**Schizosaccharomyces pombe SPBC12C2.04 – Uncharacterized protein C12C2.04**

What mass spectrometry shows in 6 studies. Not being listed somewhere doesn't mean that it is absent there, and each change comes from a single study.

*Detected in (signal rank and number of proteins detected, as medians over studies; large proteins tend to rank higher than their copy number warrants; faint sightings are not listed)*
  cultured cells; no. 580 of 1800 (4 studies, 410 to 860)

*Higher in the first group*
  phosphate-free medium for 4 h vs before starvation, in Schizosaccharomyces pombe whole-cell lysates: 1.8-fold
  phosphate-free medium for 8 h vs before starvation, in Schizosaccharomyces pombe whole-cell lysates: 2.6-fold
  phosphate-free medium for 12 h vs before starvation, in Schizosaccharomyces pombe whole-cell lysates: 2.8-fold
  phosphate-free medium for 24 h vs before starvation, in Schizosaccharomyces pombe whole-cell lysates: 3.6-fold
  phosphate starvation for 12 h vs phosphate-replete medium, in culture medium of Schizosaccharomyces pombe cells grown in defined synthetic medium for 12 h: 10-fold (n=3)